IGHG2 Immunoglobulin heavy constant gamma 2 in Homo sapiens [P01859] (entries 1 to 184 of 368)

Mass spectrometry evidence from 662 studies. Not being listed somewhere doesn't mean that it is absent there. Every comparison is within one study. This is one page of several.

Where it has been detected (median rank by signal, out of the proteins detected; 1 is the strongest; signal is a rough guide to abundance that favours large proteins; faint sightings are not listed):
- gingival crevicular fluid	no. 3 of 880 (1 study)
- surgical drain fluid	no. 8 of 1700 (1 study)
- drain fluid	no. 8 of 1500 (1 study)
- seroma fluid	no. 5 of 210 (1 study)
- liver metastasis	no. 30 of 7000 (1 study)
- lymph node	no. 17 of 2000 (1 study)
- sonicate fluid	no. 18 of 1900 (2 studies, 11 to 24)
- uterine fluid	no. 21 of 2400 (1 study)
- abdominal aorta	no. 11 of 600 (1 study)
- ovary	no. 24 of 2300 (1 study)
- lung adenocarcinoma	no. 36 of 4800 (2 studies, 27 to 44)
- amniotic fluid	no. 22 of 1700 (2 studies, 11 to 34)
- urine	no. 14 of 670 (15 studies, middle half 10 to 24)
- aqueous humor	no. 15 of 700 (7 studies, 6 to 21)
- follicular fluid	no. 14 of 590 (2 studies, 13 to 15)
- metastatic pancreatic ductal adenocarcinoma tumor	no. 48 of 7000 (1 study)
- bronchoalveolar lavage fluid	no. 25 of 1800 (5 studies, 5 to 840)
- blood plasma (Homo sapiens with Severe acute respiratory syndrome coronavirus 2)	no. 10 of 290 (1 study)
- wound fluid	no. 17 of 750 (1 study)
- blood serum	no. 11 of 310 (36 studies, middle half 7 to 17)
- nasal secretions	no. 25 of 1400 (1 study)
- blood plasma	no. 12 of 320 (75 studies, middle half 6 to 18)
- dental pulp	no. 20 of 870 (1 study)
- head and neck squamous cell carcinoma tumor	no. 65 of 9200 (1 study)
- synovial fluid	no. 14 of 310 (3 studies, 5 to 62)
- skull	no. 53 of 4200 (2 studies, 31 to 75)
- gingiva	no. 32 of 1400 (1 study)
- vitreous humor	no. 20 of 560 (3 studies, 17 to 39)
- lymph node perfusate	no. 33 of 1500 (1 study)
- cerebrospinal fluid	no. 22 of 680 (34 studies, middle half 12 to 40)
- bile	no. 42 of 2000 (2 studies, 29 to 54)
- right atrial appendage	no. 58 of 3900 (1 study)
- breast	no. 46 of 2300 (6 studies, 5 to 99)
- mural thrombus	no. 40 of 1700 (1 study)
- colon submucosa/wall	no. 53 of 3000 (1 study)
- thoracic aorta	no. 83 of 6800 (1 study)
- femoral artery	no. 61 of 3600 (1 study)
- carotid atherosclerotic plaque	no. 56 of 3000 (2 studies, 18 to 94)
- paraganglioma	no. 61 of 3500 (1 study)
- dermis	no. 45 of 1800 (2 studies, 40 to 50)
- mammary gland	no. 33 of 950 (1 study)
- gastric tumor stroma	no. 44 of 1500 (1 study)
- bronchoalveolar lavage fluid (Homo sapiens with Severe acute respiratory syndrome coronavirus 2)	no. 31 of 720 (1 study)
- interventricular septum	no. 86 of 5400 (1 study)
- ovarian tumor	no. 100 of 7300 (3 studies, 81 to 550)
- tear fluid	no. 56 of 2100 (8 studies, middle half 40 to 100)
- vertebral bone marrow	no. 34 of 760 (1 study)
- colorectal tumor	no. 88 of 5100 (4 studies, 12 to 190)
- subcutaneous adipose tissue	no. 79 of 3900 (3 studies, 57 to 220)
- seminal vesicle	no. 54 of 1800 (1 study)
- tumor interstitial fluid	no. 48 of 1400 (2 studies, 24 to 72)
- vertebra	no. 99 of 5700 (1 study)
- pancreatic tumor	no. 96 of 5100 (4 studies, 28 to 920)
- peripheral nerve	no. 29 of 450 (1 study)
- thrombus	no. 59 of 1800 (2 studies, 46 to 72)
- thyroid	no. 62 of 1900 (3 studies, 46 to 170)
- exhaled breath condensate	no. 25 of 270 (1 study)
- meninges	no. 85 of 3100 (1 study)
- aortic valve	no. 96 of 3800 (1 study)
- prostate	no. 85 of 2500 (5 studies, 22 to 560)
- ovarian carcinoma	no. 110 of 4400 (1 study)
- cerebrospinal fluid (Homo sapiens with Streptococcus pneumoniae)	no. 22 of 160 (1 study)
- exhaled breath condensate (Homo sapiens with Mycobacterium tuberculosis)	no. 28 of 240 (1 study)
- colon mucosa	no. 120 of 4600 (2 studies, 65 to 180)
- oral squamous cell carcinoma	no. 120 of 4600 (1 study)
- skin	no. 80 of 1900 (14 studies, middle half 32 to 220)
- appendix	no. 84 of 2000 (1 study)
- lymph	no. 30 of 250 (1 study)
- high-grade glioma	no. 110 of 3500 (2 studies, 100 to 120)
- lung tumor	no. 140 of 5100 (4 studies, 87 to 300)
- anus	no. 98 of 2600 (1 study)
- thyroid gland	no. 120 of 4000 (3 studies, 55 to 170)
- upper respiratory tract swabs (Homo sapiens with Severe acute respiratory syndrome coronavirus 2)	no. 73 of 1200 (1 study)
- saliva (microbial community with Homo sapiens)	no. 73 of 1100 (1 study)
- skull bone marrow	no. 140 of 4300 (1 study)
- feces (microbial community with Homo sapiens)	no. 66 of 880 (2 studies, 9 to 120)
- pancreatic tumor stroma	no. 97 of 1900 (1 study)
- pelvis	no. 160 of 5400 (1 study)
- trigeminal ganglion	no. 110 of 2300 (1 study)
- amnion	no. 110 of 2100 (1 study)
- lung	no. 120 of 2600 (9 studies, middle half 82 to 160)
- colon	no. 140 of 3300 (8 studies, middle half 48 to 230)
- placenta	no. 94 of 1600 (3 studies, 67 to 340)
- gastric tumor tissue immune cells	no. 96 of 1600 (1 study)
- saliva	no. 55 of 540 (15 studies, middle half 38 to 66)
- carotid artery	no. 84 of 1200 (2 studies, 82 to 85)
- anterior lens capsule	no. 180 of 5500 (1 study)
- urinary bladder	no. 140 of 3100 (2 studies, 28 to 260)
- visceral adipose tissue	no. 130 of 2400 (2 studies, 72 to 180)
- ileum	no. 160 of 3500 (1 study)
- mature scar	no. 100 of 1400 (1 study)
- kidney stone	no. 56 of 400 (1 study)
- gingival crevicular fluid (Homo sapiens with microbial community)	no. 140 of 2500 (1 study)
- inner limiting membrane	no. 74 of 670 (1 study)
- mitral valve	no. 120 of 1900 (2 studies, 93 to 160)
- dermal interstitial fluid	no. 100 of 1300 (1 study)
- sputum	no. 91 of 960 (5 studies, 28 to 120)
- bile duct	no. 160 of 2800 (2 studies, 49 to 260)
- semen	no. 110 of 1300 (2 studies, 42 to 180)
- red blood cells	no. 69 of 480 (3 studies, 31 to 130)
- peritoneum	no. 57 of 320 (1 study)
- right ventricle myocardium	no. 160 of 2600 (1 study)
- ocular surface	no. 130 of 1600 (1 study)
- seminal plasma	no. 71 of 460 (2 studies, 62 to 80)
- gastric tumor tissue	no. 130 of 1500 (1 study)
- melanoma	no. 260 of 6100 (2 studies, 190 to 340)
- left ventricle myocardium	no. 180 of 2700 (3 studies, 150 to 200)
- sural nerve	no. 100 of 920 (1 study)
- myocardium	no. 190 of 2800 (1 study)
- fibroblastic foci	no. 160 of 2000 (2 studies, 120 to 200)
- infrarenal aorta	no. 180 of 2300 (1 study)
- glomeruli	no. 230 of 3800 (2 studies, 62 to 390)
- glioblastoma	no. 170 of 2000 (4 studies, 66 to 960)
- adrenal medulla	no. 190 of 2400 (1 study)
- left atrial appendage	no. 180 of 2200 (1 study)
- platelet-rich fibrin	no. 54 of 180 (1 study)
- articular cartilage superficial zone	no. 47 of 120 (1 study)
- cord blood plasma	no. 53 of 150 (1 study)
- synovial membrane	no. 370 of 7000 (1 study)
- muscle-tendon tissue	no. 240 of 3000 (1 study)
- blood	no. 140 of 950 (3 studies, 47 to 190)
- heart	no. 260 of 3500 (4 studies, 200 to 740)
- vertebra bone marrow	no. 330 of 5400 (1 study)
- kidney tubulointerstitium	no. 390 of 6800 (1 study)
- breast tumor	no. 280 of 3700 (8 studies, middle half 140 to 450)
- pancreatic neuroendocrine neoplasm	no. 390 of 7000 (1 study)
- endometrium	no. 310 of 4000 (1 study)
- tumor	no. 400 of 6200 (1 study)
- nasal mucosa	no. 260 of 2400 (2 studies, 110 to 400)
- cervix	no. 110 of 460 (1 study)
- pleura	no. 390 of 5500 (1 study)
- epiretinal membrane	no. 180 of 1200 (1 study)
- sweat	no. 160 of 920 (2 studies)
- lung alveoli	no. 220 of 1700 (1 study)
- right atrium	no. 390 of 5200 (1 study)
- distal colon	no. 220 of 1600 (1 study)
- rectal cancer	no. 350 of 4000 (1 study)
- skin epidermis	no. 85 of 240 (1 study)
- soleus muscle	no. 380 of 4700 (2 studies, 150 to 600)
- pancreatic tumor epithelium	no. 320 of 3200 (1 study)
- colon goblet cells	no. 460 of 6800 (1 study)
- type 2 skeletal muscle fibers	no. 250 of 1900 (1 study)
- brainstem	no. 360 of 4000 (1 study)
- left ventricle	no. 450 of 6200 (3 studies, 72 to 850)
- epithelium overlying fibroblastic foci	no. 290 of 2500 (1 study)
- proximal colon	no. 230 of 1600 (1 study)
- vertebral bone	no. 110 of 360 (1 study)
- cerebral thrombus	no. 140 of 530 (1 study)
- outer annulus fibrosus	no. 230 of 1500 (1 study)
- type 1 skeletal muscle fibers	no. 260 of 1900 (1 study)
- vestibular schwannoma	no. 140 of 530 (1 study)
- tonsil	no. 360 of 3600 (2 studies, 35 to 690)
- liver	no. 420 of 4700 (19 studies, middle half 250 to 840)
- pelvis bone marrow	no. 460 of 5500 (1 study)
- melanoma tumor	no. 340 of 2700 (1 study)
- uterosacral ligament	no. 190 of 870 (1 study)
- temporal artery	no. 420 of 4200 (1 study)
- epidermis	no. 160 of 600 (3 studies, 120 to 780)
- lens	no. 200 of 980 (1 study)
- skeletal muscle	no. 310 of 2100 (16 studies, middle half 220 to 360)
- occipital artery	no. 430 of 4200 (1 study)
- heart left ventricle	no. 430 of 4000 (4 studies, 340 to 1100)
- jejunal mucosa	no. 550 of 6400 (1 study)
- dental calculus (microbial community with Homo sapiens)	no. 71 of 100 (1 study)
- decidua	no. 310 of 1900 (1 study)
- honeycomb cyst airway	no. 430 of 3500 (1 study)
- ascending colon	no. 350 of 2300 (1 study)
- olfactory mucosa	no. 430 of 3300 (1 study)
- kidney cortex	no. 510 of 4600 (2 studies, 390 to 630)
- feces	no. 190 of 610 (1 study)
- esophagus	no. 420 of 2800 (6 studies, 180 to 960)
- terminal ileum	no. 330 of 1500 (1 study)
- breast lobules	no. 260 of 900 (1 study)
- dental plaque (microbial community with Homo sapiens)	no. 430 of 2500 (1 study)
- medulloblastoma	no. 770 of 7700 (2 studies, 330 to 1200)
- testis	no. 390 of 2000 (1 study)
- adrenal gland	no. 700 of 6300 (3 studies, 120 to 780)
- substantia nigra	no. 620 of 4800 (3 studies, 480 to 1800)
- lung airway cells	no. 350 of 1500 (1 study)
- alveoli	no. 340 of 1400 (1 study)
- meningioma	no. 270 of 760 (2 studies, 220 to 310)
- oral squamous cell carcinoma tissue	no. 430 of 1700 (1 study)
- medulla oblongata	no. 580 of 2900 (1 study)
- cerebellum	no. 660 of 3700 (3 studies, 170 to 890)